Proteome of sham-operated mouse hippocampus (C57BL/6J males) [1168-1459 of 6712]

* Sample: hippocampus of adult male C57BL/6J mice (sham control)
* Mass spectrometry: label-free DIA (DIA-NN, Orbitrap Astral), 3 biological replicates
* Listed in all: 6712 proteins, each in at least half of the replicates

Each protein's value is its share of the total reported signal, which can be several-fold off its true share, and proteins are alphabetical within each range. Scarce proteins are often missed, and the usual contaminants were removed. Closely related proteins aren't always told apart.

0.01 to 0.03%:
gene	description
2900026A02Rik	RIKEN cDNA 2900026A02 gene
Acadm	Medium-chain specific acyl-CoA dehydrogenase, mitochondrial
Acat2	Acetyl-CoA acetyltransferase, cytosolic
Acot2	Acyl-coenzyme A thioesterase 2, mitochondrial
Actbl2	Beta-actin-like protein 2
Adam22	Disintegrin and metalloproteinase domain-containing protein 22
Adam23	Disintegrin and metalloproteinase domain-containing protein 23
Adk	Adenosine kinase
Agap2	Arf-GAP with GTPase, ANK repeat and PH domain-containing protein 2
Agk	Acylglycerol kinase, mitochondrial
Akr7a2	Aflatoxin B1 aldehyde reductase member 2
Alg2	Alpha-1,3/1,6-mannosyltransferase ALG2
Ampd2	AMP deaminase 2
Ap1g1	AP-1 complex subunit gamma-1
Ap3m2	AP-3 complex subunit mu-2
Appl1	DCC-interacting protein 13-alpha
Arf4	ADP-ribosylation factor 4
Arhgef2	Rho guanine nucleotide exchange factor 2
Armc10	Armadillo repeat-containing protein 10
Aspa	Aspartoacylase
Atcay	Caytaxin
Bcat1	Branched-chain-amino-acid aminotransferase, cytosolic
Blvrb	Flavin reductase (NADPH)
Braf	Serine/threonine-protein kinase B-raf
Bsdc1	BSD domain-containing protein 1
Camk4	Calcium/calmodulin-dependent protein kinase type IV
Capns1	Calpain small subunit 1
Capza1	F-actin-capping protein subunit alpha-1
Carhsp1	Calcium-regulated heat stable protein 1
Cenpv	Centromere protein V
Cfl2	Cofilin-2
Clasp2	CLIP-associating protein 2
Cldn11	Claudin-11
Clybl	Citramalyl-CoA lyase, mitochondrial
Cnpy2	Protein canopy homolog 2
Comtd1	Catechol O-methyltransferase domain-containing protein 1
Copg2	Coatomer subunit gamma-2
Cops8	COP9 signalosome complex subunit 8
Crip2	Cysteine-rich protein 2
Crkl	Crk-like protein
Cyb5a	Cytochrome b5
Dbnl	Drebrin-like protein
Dctn3	Dynactin subunit 3
Ddost	Dolichyl-diphosphooligosaccharide--protein glycosyltransferase 48 kDa subunit
Ddx17	Probable ATP-dependent RNA helicase DDX17
Dgkg	Diacylglycerol kinase gamma
Dip2b	Disco-interacting protein 2 homolog B
Dnpep	Aspartyl aminopeptidase
Echs1	Enoyl-CoA hydratase, mitochondrial
Eftud2	116 kDa U5 small nuclear ribonucleoprotein component
Eif2s3x	Eukaryotic translation initiation factor 2 subunit 3, X-linked
Eif3c	Eukaryotic translation initiation factor 3 subunit C
Eipr1	EARP and GARP complex-interacting protein 1
Emb	Embigin
Enah	Protein enabled homolog
Enpp6	Glycerophosphocholine cholinephosphodiesterase ENPP6
Epdr1	Mammalian ependymin-related protein 1
Epha4	Ephrin type-A receptor 4
Ermn	Ermin
Ezr	Ezrin
Faah	Fatty-acid amide hydrolase 1
Fbl	rRNA 2'-O-methyltransferase fibrillarin
Fbxl16	F-box/LRR-repeat protein 16
Fkbp4	Peptidyl-prolyl cis-trans isomerase FKBP4
Flot1	Flotillin-1
Flot2	Flotillin-2
Gabra1	Gamma-aminobutyric acid receptor subunit alpha-1
Gapvd1	GTPase-activating protein and VPS9 domain-containing protein 1
Gdap1	Ganglioside-induced differentiation-associated protein 1
Gga3	ADP-ribosylation factor-binding protein GGA3
Git1	ARF GTPase-activating protein GIT1
Gng7	Guanine nucleotide-binding protein G(I)/G(S)/G(O) subunit gamma-7
Gps1	COP9 signalosome complex subunit 1
Grm2	Metabotropic glutamate receptor 2
Gsk3a	Glycogen synthase kinase-3 alpha
Hp1bp3	Heterochromatin protein 1-binding protein 3
Hpcal1	Hippocalcin-like protein 1
Iars1	Isoleucine--tRNA ligase, cytoplasmic
Ilf3	Interleukin enhancer-binding factor 3
Ipo7	Importin-7
Iqcf3	IQ motif containing F3
Isoc2a	Isochorismatase domain-containing protein 2A
Itpa	Inosine triphosphate pyrophosphatase
Jam3	Junctional adhesion molecule C
Kbtbd11	Kelch repeat and BTB domain-containing protein 11
Khdrbs3	KH domain-containing, RNA-binding, signal transduction-associated protein 3
Kiaa0513	Uncharacterized protein KIAA0513
Kif5b	Kinesin-1 heavy chain
Lin7a	Protein lin-7 homolog A
Lman2	Vesicular integral-membrane protein VIP36
Lonp1	Lon protease homolog, mitochondrial
Lrpprc	Leucine-rich PPR motif-containing protein, mitochondrial
Lrrc4b	Leucine-rich repeat-containing protein 4B
Lrrc7	Leucine-rich repeat-containing protein 7
Mapre2	Microtubule-associated protein RP/EB family member 2
Mark2	Serine/threonine-protein kinase MARK2
Mat2b	Methionine adenosyltransferase 2 subunit beta
Me1	NADP-dependent malic enzyme
Mrps25	Small ribosomal subunit protein mS25
Mtch1	Mitochondrial carrier homolog 1
Mtcl3	Microtubule cross-linking factor 3
Naa35	N-alpha-acetyltransferase 35, NatC auxiliary subunit
Naxd	ATP-dependent (S)-NAD(P)H-hydrate dehydratase
Nbea	Neurobeachin
Ndufaf2	NADH dehydrogenase [ubiquinone] 1 alpha subcomplex assembly factor 2
Ndufb1	NADH dehydrogenase [ubiquinone] 1 beta subcomplex subunit 1
Ndufb2	NADH dehydrogenase [ubiquinone] 1 beta subcomplex subunit 2, mitochondrial
Nfix	Nuclear factor 1 X-type
Nfs1	Cysteine desulfurase
Nif3l1	NIF3-like protein 1
Nlgn3	Neuroligin-3
Nptxr	Neuronal pentraxin receptor
Nrxn1	Neurexin-1
Nutf2	Nuclear transport factor 2
Olfm1	Noelin
Pck2	Phosphoenolpyruvate carboxykinase [GTP], mitochondrial
Pcyox1	Prenylcysteine oxidase 1
Pdcd6ip	Programmed cell death 6-interacting protein
Pdia4	Protein disulfide-isomerase A4
Pdk2	[Pyruvate dehydrogenase (acetyl-transferring)] kinase isozyme 2, mitochondrial
Phactr1	Phosphatase and actin regulator 1
Pi4ka	Phosphatidylinositol 4-kinase alpha
Pip4k2c	Phosphatidylinositol 5-phosphate 4-kinase type-2 gamma
Por	NADPH--cytochrome P450 reductase
Ppm1a	Protein phosphatase 1A
Ppm1h	Protein phosphatase 1H
Ppp5c	Serine/threonine-protein phosphatase 5
Prep	Prolyl endopeptidase
Prkar1a	cAMP-dependent protein kinase type I-alpha regulatory subunit
Prkar2a	cAMP-dependent protein kinase type II-alpha regulatory subunit
Prpf19	Pre-mRNA-processing factor 19
Prps1	Ribose-phosphate pyrophosphokinase 1
Psmb3	Proteasome subunit beta type-3
Psmc4	26S proteasome regulatory subunit 6B
Psmc6	26S proteasome regulatory subunit 10B
Psmd11	26S proteasome non-ATPase regulatory subunit 11
Psmd13	26S proteasome non-ATPase regulatory subunit 13
Psmd7	26S proteasome non-ATPase regulatory subunit 7
Pspc1	Paraspeckle component 1
Ptk2b	Protein-tyrosine kinase 2-beta
Qrsl1	Glutamyl-tRNA(Gln) amidotransferase subunit A, mitochondrial
Rab21	Ras-related protein Rab-21
Rab4b	Ras-related protein Rab-4B
Rabggta	Geranylgeranyl transferase type-2 subunit alpha
Ranbp3	Ran-binding protein 3
Rap1gap2	Rap1 GTPase-activating protein 2
Rbm3	RNA-binding protein 3
Rbp1	Retinol-binding protein 1
Rdx	Radixin
Rhot1	Mitochondrial Rho GTPase 1
Rnh1	Ribonuclease inhibitor
Rnpep	Aminopeptidase B
Rock2	Rho-associated protein kinase 2
Rpl10	Large ribosomal subunit protein uL16
Rpl18	Large ribosomal subunit protein eL18
Rpl24	Large ribosomal subunit protein eL24
Rpl30	Large ribosomal subunit protein eL30
Rpn1	Dolichyl-diphosphooligosaccharide--protein glycosyltransferase subunit 1
Ruvbl1	RuvB-like 1
Safb	Scaffold attachment factor B1
Scp2	Sterol carrier protein 2
Sec14l2	SEC14-like protein 2
Sepsecs	O-phosphoseryl-tRNA(Sec) selenium transferase
Setd7	Histone-lysine N-methyltransferase SETD7
Sh3gl1	Endophilin-A2
Shank1	SH3 and multiple ankyrin repeat domains protein 1
Slc12a2	Solute carrier family 12 member 2
Slc25a23	Mitochondrial adenyl nucleotide antiporter SLC25A23
Slc32a1	Vesicular inhibitory amino acid transporter
Slc4a10	Sodium-driven chloride bicarbonate exchanger
Slc7a5	Large neutral amino acids transporter small subunit 1
Sms	Spermine synthase
Snd1	Staphylococcal nuclease domain-containing protein 1
Snrpd2	Small nuclear ribonucleoprotein Sm D2
Snx2	Sorting nexin-2
Snx30	Sorting nexin-30
Sparcl1	SPARC-like protein 1
Ssr1	Translocon-associated protein subunit alpha
Stk39	STE20/SPS1-related proline-alanine-rich protein kinase
Stxbp5l	Syntaxin-binding protein 5-like
Syt12	Synaptotagmin-12
Tceal5	Transcription elongation factor A protein-like 5
Thop1	Thimet oligopeptidase
Tmed10	Transmembrane emp24 domain-containing protein 10
Tmem65	Transmembrane protein 65
Tmx3	Protein disulfide-isomerase TMX3
Tomm40	Mitochondrial import receptor subunit TOM40 homolog
Tpt1	Translationally-controlled tumor protein
Tspan2	Tetraspanin-2
Tspan7	Tetraspanin-7
Twf1	Twinfilin-1
Twf2	Twinfilin-2
Txnrd1	Thioredoxin reductase 1, cytoplasmic
U2af2	Splicing factor U2AF 65 kDa subunit
Uba5	Ubiquitin-like modifier-activating enzyme 5
Ube2k	Ubiquitin-conjugating enzyme E2 K
Usp46	Ubiquitin carboxyl-terminal hydrolase 46
Vcl	Vinculin
Vps4a	Vacuolar protein sorting-associated protein 4A
Wdr13	WD repeat-containing protein 13

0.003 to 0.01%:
gene_name	description
Abhd12	Lysophosphatidylserine lipase ABHD12
Abr	Active breakpoint cluster region-related protein
Adsl	Adenylosuccinate lyase
Akap5	A-kinase anchor protein 5
Alad	Delta-aminolevulinic acid dehydratase
Ap3d1	AP-3 complex subunit delta-1
Arcn1	Coatomer subunit delta
Asap1	Arf-GAP with SH3 domain, ANK repeat and PH domain-containing protein 1
Atad3a	ATPase family AAA domain-containing protein 3A
Atl1	Atlastin-1
Atox1	Copper transport protein ATOX1
Atp2b4	Plasma membrane calcium-transporting ATPase 4
C2cd2l	Phospholipid transfer protein C2CD2L
Cacna2d3	Voltage-dependent calcium channel subunit alpha-2/delta-3
Capn2	Calpain-2 catalytic subunit
Cd47	Leukocyte surface antigen CD47
Cirbp	Cold-inducible RNA-binding protein
Clpp	ATP-dependent Clp protease proteolytic subunit, mitochondrial
Clu	Clusterin
Cops3	COP9 signalosome complex subunit 3
Cspg5	Chondroitin sulfate proteoglycan 5
Cstb	Cystatin-B
Ctnnd2	Catenin delta-2
Cul3	Cullin-3
Czib	CXXC motif containing zinc binding protein
Ddx1	ATP-dependent RNA helicase DDX1
Dgkb	Diacylglycerol kinase beta
Dlgap1	Disks large-associated protein 1
Dlgap3	Disks large-associated protein 3
Dnajc5	DnaJ homolog subfamily C member 5
Dpp10	Inactive dipeptidyl peptidase 10
Eif2s1	Eukaryotic translation initiation factor 2 subunit 1
Elavl4	ELAV-like protein 4
Ephx1	Epoxide hydrolase 1
Epm2aip1	EPM2A-interacting protein 1
Fam98b	Protein FAM98B
Farsa	Phenylalanine--tRNA ligase alpha subunit
Fat1	FAT atypical cadherin 1
Gabrb2	Gamma-aminobutyric acid receptor subunit beta-2
Gnb2	Guanine nucleotide-binding protein G(I)/G(S)/G(T) subunit beta-2
Gria3	Glutamate receptor 3
Gsr	Glutathione reductase, mitochondrial
Gstm7	Glutathione S-transferase Mu 7
Hdac2	Histone deacetylase 2
Hnrnpab	Heterogeneous nuclear ribonucleoprotein A/B
Hsd17b8	(3R)-3-hydroxyacyl-CoA dehydrogenase
Itsn1	Intersectin-1
Kif21a	Kinesin-like protein KIF21A
Klc1	Kinesin light chain 1
Kpna3	Importin subunit alpha-4
Lsm4	U6 snRNA-associated Sm-like protein LSm4
Lta4h	Leukotriene A-4 hydrolase
Lztfl1	Leucine zipper transcription factor-like protein 1
Mal2	Protein MAL2
Mdp1	Magnesium-dependent phosphatase 1
Mecp2	Methyl-CpG-binding protein 2
Mrpl39	Large ribosomal subunit protein mL39
Mthfd1	C-1-tetrahydrofolate synthase, cytoplasmic
Mug1	Murinoglobulin-1
Nans	N-acetylneuraminate-9-phosphate synthase
Necab2	N-terminal EF-hand calcium-binding protein 2
Nptx1	Neuronal pentraxin-1
Nsmf	NMDA receptor synaptonuclear signaling and neuronal migration factor
Nucb1	Nucleobindin-1
Pcdh10	MKIAA1400 protein
Pdap1	28 kDa heat- and acid-stable phosphoprotein
Pgam5	Serine/threonine-protein phosphatase PGAM5, mitochondrial
Plxna4	Plexin-A4
Pmpca	Mitochondrial-processing peptidase subunit alpha
Prkca	Protein kinase C alpha type
Prkcsh	Glucosidase 2 subunit beta
Ptgds	Prostaglandin-H2 D-isomerase
Puf60	Poly(U)-binding-splicing factor PUF60
Rab8b	Ras-related protein Rab-8B
Rabif	Guanine nucleotide exchange factor MSS4
Rimbp2	RIMS-binding protein 2
Sbf1	Myotubularin-related protein 5
Scn2a	Sodium channel protein type 2 subunit alpha
Sec23ip	SEC23-interacting protein
Serpina1b	Alpha-1-antitrypsin 1-2
Sez6l2	Seizure 6-like protein 2
Sf3b1	Splicing factor 3B subunit 1
Sf3b2	Splicing factor 3B subunit 2
Slc24a2	Sodium/potassium/calcium exchanger 2
Sort1	Sortilin
Sphk2	Sphingosine kinase 2
Stam	Signal transducing adapter molecule 1
Tmem132b	Transmembrane protein 132B
Tmx4	Thioredoxin-related transmembrane protein 4
Usp9x	Ubiquitin carboxyl-terminal hydrolase 9X
Wdr47	WD repeat-containing protein 47
Zc2hc1a	Zinc finger C2HC domain-containing protein 1A